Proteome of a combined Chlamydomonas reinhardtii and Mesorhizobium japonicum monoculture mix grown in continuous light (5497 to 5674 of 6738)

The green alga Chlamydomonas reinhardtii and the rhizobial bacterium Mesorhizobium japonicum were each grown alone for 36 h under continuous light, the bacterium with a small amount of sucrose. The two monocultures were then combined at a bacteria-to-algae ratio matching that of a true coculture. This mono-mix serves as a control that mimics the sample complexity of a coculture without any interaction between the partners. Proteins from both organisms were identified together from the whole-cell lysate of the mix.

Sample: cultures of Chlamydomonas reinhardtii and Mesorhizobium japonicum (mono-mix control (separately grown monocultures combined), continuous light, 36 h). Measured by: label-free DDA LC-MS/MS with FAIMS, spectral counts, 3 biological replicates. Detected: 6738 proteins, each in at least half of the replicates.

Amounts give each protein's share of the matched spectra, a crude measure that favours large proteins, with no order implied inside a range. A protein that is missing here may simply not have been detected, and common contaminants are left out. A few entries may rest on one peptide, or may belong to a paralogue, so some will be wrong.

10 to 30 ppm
CHLRE_01g007550v5 Glycosyl transferase CAP10 domain-containing protein
CHLRE_01g008051v5 Uncharacterized protein
CHLRE_01g016570v5 non-specific serine/threonine protein kinase
CHLRE_01g018050v5 NEF1-like protein
CHLRE_01g018850v5 Endonuclease/exonuclease/phosphatase domain-containing protein
CHLRE_01g018950v5 Deoxyhypusine synthase
CHLRE_01g021350v5 Uncharacterized protein
CHLRE_01g021500v5 Choline transporter-like protein
CHLRE_01g022550v5 Uncharacterized protein
CHLRE_01g027050v5 Cilia- and flagella-associated protein 36
CHLRE_01g027250v5 CCZ1/INTU/HSP4 first Longin domain-containing protein
CHLRE_01g031004v5 C3H1-type domain-containing protein
CHLRE_01g031900v5 Protein kinase domain-containing protein
CHLRE_01g045550v5 Sugar phosphate transporter domain-containing protein
CHLRE_01g048050v5 DNA/pantothenate metabolism flavoprotein C-terminal domain-containing protein
CHLRE_01g054950v5 Uncharacterized protein
CHLRE_02g076500v5 Sugar phosphate transporter domain-containing protein
CHLRE_02g077200v5 Uncharacterized protein
CHLRE_02g091450v5 Uncharacterized protein
CHLRE_02g095113v5 CAP-Gly domain-containing protein
CHLRE_02g095117v5 Protein kinase domain-containing protein
CHLRE_02g097950v5 Uncharacterized protein
CHLRE_03g145087v5 Uncharacterized protein
CHLRE_03g145367v5 Class I SAM-dependent methyltransferase
CHLRE_03g145427v5 Protein-S-isoprenylcysteine O-methyltransferase
CHLRE_03g145587v5 Thiol-disulphide oxidoreductase DCC
CHLRE_03g156400v5 Methyltransferase type 11 domain-containing protein
CHLRE_03g158950v5 Uncharacterized protein
CHLRE_03g194150v5 Fcf2 pre-rRNA processing C-terminal domain-containing protein
CHLRE_03g200100v5 UBX domain-containing protein
CHLRE_03g203600v5 glycerophosphodiester phosphodiesterase
CHLRE_03g206900v5 Protein kinase domain-containing protein
CHLRE_04g217931v5 procollagen-proline 4-dioxygenase
CHLRE_04g225750v5 IMP-specific 5'-nucleotidase 1
CHLRE_04g229350v5 [phosphatase 2A protein]-leucine-carboxy methyltransferase
CHLRE_05g234636v5 Radical SAM core domain-containing protein
CHLRE_05g234641v5 Uncharacterized protein
CHLRE_05g246100v5 O-fucosyltransferase family protein
CHLRE_06g249150v5 mitogen-activated protein kinase kinase
CHLRE_06g249650v5 protein-serine/threonine phosphatase
CHLRE_06g250500v5 ATP-dependent (S)-NAD(P)H-hydrate dehydratase
CHLRE_06g253250v5 MADS-box domain-containing protein
CHLRE_06g257900v5 MRH domain-containing protein
CHLRE_06g258900v5 Uncharacterized protein
CHLRE_06g267150v5 GPN-loop GTPase
CHLRE_06g278104v5 Uncharacterized protein
CHLRE_06g278156v5 Uncharacterized protein
CHLRE_06g278208v5 Transcription factor Pur-alpha 1
CHLRE_06g278245v5 Rieske domain-containing protein
CHLRE_06g284250v5 Chlorophyll a-b binding protein, chloroplastic
CHLRE_06g290800v5 Trimethylguanosine synthase
CHLRE_06g293700v5 Large ribosomal subunit protein bL12 C-terminal domain-containing protein
CHLRE_06g295001v5 F-box domain-containing protein
CHLRE_06g295500v5 SGNH hydrolase-type esterase domain-containing protein
CHLRE_06g304750v5 Arf-GAP domain-containing protein
CHLRE_06g308600v5 Uncharacterized protein
CHLRE_06g311850v5 Haloacid dehalogenase-like hydrolase
CHLRE_07g317150v5 Tyrosine specific protein phosphatases domain-containing protein
CHLRE_07g323150v5 Thioesterase domain-containing protein
CHLRE_07g325050v5 EGF-like domain-containing protein
CHLRE_07g326150v5 C3H1-type domain-containing protein
CHLRE_07g326200v5 Uncharacterized protein
CHLRE_07g326300v5 Uncharacterized protein
CHLRE_07g327687v5 Uncharacterized protein
CHLRE_07g328750v5 Uncharacterized protein
CHLRE_07g344150v5 Queuosine 5'-phosphate N-glycosylase/hydrolase
CHLRE_07g349050v5 MIF4G domain-containing protein
CHLRE_07g353350v5 Transcription initiation factor TFIID subunit 9
CHLRE_08g358531v5 TLC domain-containing protein
CHLRE_08g361600v5 O-fucosyltransferase family protein
CHLRE_08g370250v5 Regulator of MON1-CCZ1 complex N-terminal domain-containing protein
CHLRE_08g370350v5 Uncharacterized protein
CHLRE_08g373346v5 Glycosyl transferase CAP10 domain-containing protein
CHLRE_08g375250v5 Small ribosomal subunit protein uS19c
CHLRE_08g385250v5 Uncharacterized protein
CHLRE_08g385900v5 Bola-like protein
CHLRE_09g386119v5 Methyltransferase domain-containing protein
CHLRE_09g386746v5 Uncharacterized protein
CHLRE_09g386747v5 Methyltransferase FkbM domain-containing protein
CHLRE_09g386754v5 Uncharacterized protein
CHLRE_09g387801v5 B30.2/SPRY domain-containing protein
CHLRE_09g388400v5 Uncharacterized protein
CHLRE_09g396363v5 Uncharacterized protein
CHLRE_09g396735v5 ETFB lysine methyltransferase
CHLRE_09g400997v5 Uncharacterized protein
CHLRE_09g401150v5 Uncharacterized protein
CHLRE_09g402219v5 Uncharacterized protein
CHLRE_09g415400v5 Uncharacterized protein
CHLRE_10g419000v5 Uncharacterized protein
CHLRE_10g424600v5 DUF4476 domain-containing protein
CHLRE_10g425850v5 Uncharacterized protein
CHLRE_10g432500v5 Condensin complex subunit 1
CHLRE_10g433750v5 polynucleotide adenylyltransferase
CHLRE_10g447550v5 Mannosylglycerate hydrolase MGH1-like glycoside hydrolase domain-containing protein
CHLRE_10g451000v5 Queuine tRNA-ribosyltransferase accessory subunit 2
CHLRE_10g453100v5 LMBR1-like membrane protein
CHLRE_10g457500v5 Association with the SNF1 complex (ASC) domain-containing protein
CHLRE_10g466000v5 Cytochrome c oxidase assembly factor 6
CHLRE_11g467618v5 Uncharacterized protein
CHLRE_11g478750v5 peptidylprolyl isomerase
CHLRE_11g482050v5 Uncharacterized protein
CHLRE_12g488100v5 UPF3 domain-containing protein
CHLRE_12g491250v5 HNH nuclease domain-containing protein
CHLRE_12g497000v5 Uncharacterized protein
CHLRE_12g503600v5 Disease resistance R13L4/SHOC-2-like LRR domain-containing protein
CHLRE_12g505700v5 Uncharacterized protein
CHLRE_12g512400v5 Nitrogen assimilation regulatory protein
CHLRE_12g518200v5 DnaJ homolog subfamily C member 10
CHLRE_12g525050v5 RecF/RecN/SMC N-terminal domain-containing protein
CHLRE_12g530550v5 DAGKc domain-containing protein
CHLRE_12g533400v5 SAYSvFN domain-containing protein
CHLRE_12g535900v5 Uncharacterized protein
CHLRE_12g550200v5 Methyltransferase type 11 domain-containing protein
CHLRE_12g558400v5 Queuine tRNA-ribosyltransferase catalytic subunit 1
CHLRE_13g588800v5 Uncharacterized protein
CHLRE_13g605850v5 Uncharacterized protein
CHLRE_14g610000v5 Mitotic-spindle organizing protein associated with a ring of gamma-tubulin 1
CHLRE_16g654550v5 JmjC domain-containing protein
CHLRE_16g662550v5 Ubiquitin-like domain-containing protein
CHLRE_16g664350v5 AB hydrolase-1 domain-containing protein
CHLRE_16g675400v5 Uncharacterized protein
CHLRE_16g675749v5 Small ubiquitin-related modifier
CHLRE_16g677900v5 Uncharacterized protein
CHLRE_16g683750v5 Uncharacterized protein
CHLRE_16g684050v5 U5 small nuclear ribonucleoprotein TSSC4
CHLRE_16g684155v5 Sister chromatid cohesion protein DCC1
CHLRE_16g686552v5 Uncharacterized protein
CHLRE_16g687550v5 ABC transporter domain-containing protein
CHLRE_16g689423v5 EamA domain-containing protein
CHLRE_16g690350v5 VTT domain-containing protein
CHLRE_17g698100v5 PPPDE domain-containing protein
CHLRE_17g705350v5 Protein kinase domain-containing protein
CHLRE_17g711200v5 Uncharacterized protein
CHLRE_17g727650v5 Uncharacterized protein
CHLRE_17g730200v5 Peroxin-7
CHLRE_17g731050v5 ABC transporter domain-containing protein
CHLRE_17g731300v5 GDT1 family protein
CHLRE_17g734000v5 Nuclear speckle splicing regulatory protein 1 N-terminal domain-containing protein
CHLRE_17g736950v5 Mediator of RNA polymerase II transcription subunit 25 von Willebrand factor type A domain-containing protein
CHLRE_17g739300v5 Secondary thiamine-phosphate synthase enzyme
CHLRE_17g746047v5 Uncharacterized protein
CHLRE_17g747297v5 peptidyl-tRNA hydrolase
dapB2 4-hydroxy-tetrahydrodipicolinate reductase 2 from Mesorhizobium japonicum
mll1093 Deoxyguanosinetriphosphate triphosphohydrolase-like protein 1 from Mesorhizobium japonicum
P54347 Histone H2B.4
panD1 Aspartate 1-decarboxylase 1 from Mesorhizobium japonicum
Q39579 Dynein 11 kDa light chain, flagellar outer arm
thiQ Thiamine import ATP-binding protein ThiQ from Mesorhizobium japonicum
WP_010909083.1 ribonuclease R from Mesorhizobium japonicum
WP_010909323.1 VOC family protein from Mesorhizobium japonicum
WP_010909670.1 dipeptide epimerase from Mesorhizobium japonicum
WP_010909841.1 CoA transferase from Mesorhizobium japonicum
WP_010910139.1 BA14K family protein from Mesorhizobium japonicum
WP_010910145.1 FAD-dependent monooxygenase from Mesorhizobium japonicum
WP_010910200.1 AsmA family protein from Mesorhizobium japonicum
WP_010910968.1 manganese-binding transcriptional regulator MntR from Mesorhizobium japonicum
WP_010911017.1 lipopolysaccharide heptosyltransferase II from Mesorhizobium japonicum
WP_010911054.1 hypothetical protein from Mesorhizobium japonicum
WP_010911060.1 hypothetical protein from Mesorhizobium japonicum
WP_010911301.1 FAD-binding oxidoreductase from Mesorhizobium japonicum
WP_010911549.1 GNAT family N-acetyltransferase from Mesorhizobium japonicum
WP_010911895.1 ROK family protein from Mesorhizobium japonicum
WP_010912128.1 hypothetical protein from Mesorhizobium japonicum
WP_010912158.1 aspartate/glutamate racemase family protein from Mesorhizobium japonicum
WP_010912577.1 VOC family protein from Mesorhizobium japonicum
WP_010912876.1 DUF2628 domain-containing protein from Mesorhizobium japonicum
WP_010915306.1 hypothetical protein from Mesorhizobium japonicum
WP_010915992.1 hypothetical protein from Mesorhizobium japonicum
WP_044548254.1 tetratricopeptide repeat protein from Mesorhizobium japonicum
WP_044548751.1 alkaline phosphatase family protein from Mesorhizobium japonicum
WP_044548772.1 caspase family protein from Mesorhizobium japonicum
WP_044550127.1 metallophosphoesterase from Mesorhizobium japonicum
WP_044551075.1 lipocalin family protein from Mesorhizobium japonicum
WP_044551709.1 hypothetical protein from Mesorhizobium japonicum
WP_080511796.1 lipid A biosynthesis lauroyl acyltransferase from Mesorhizobium japonicum
WP_157865882.1 hypothetical protein from Mesorhizobium japonicum
WP_244420796.1 response regulator from Mesorhizobium japonicum
WP_244420801.1 site-specific integrase from Mesorhizobium japonicum